Oryctolagus cuniculus MDH1 (Malate dehydrogenase)

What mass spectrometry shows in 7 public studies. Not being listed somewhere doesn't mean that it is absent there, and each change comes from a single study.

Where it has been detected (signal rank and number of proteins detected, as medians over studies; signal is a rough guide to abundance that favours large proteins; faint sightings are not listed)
  heart left ventricle | no. 52 of 4300 (1 study)
  seminal plasma | no. 75 of 460 (1 study)
  liver (Oryctolagus cuniculus with Rabbit haemorrhagic disease virus) | no. 220 of 1200 (1 study)
  liver | no. 220 of 800 (3 studies, 210 to 260)

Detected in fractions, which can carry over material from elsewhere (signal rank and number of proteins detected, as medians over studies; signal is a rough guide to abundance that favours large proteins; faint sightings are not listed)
  brain, extracellular vesicles | no. 90 of 1600 (1 study)

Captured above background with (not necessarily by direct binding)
  Oxa1 presequence-DHFR pull-down vs DHFR alone [anti-DHFR immunoprecipitates from rabbit reticulocyte lysate containing in vitro synthesized DHFR]: quantified only in Oxa1-DHFR (n=3)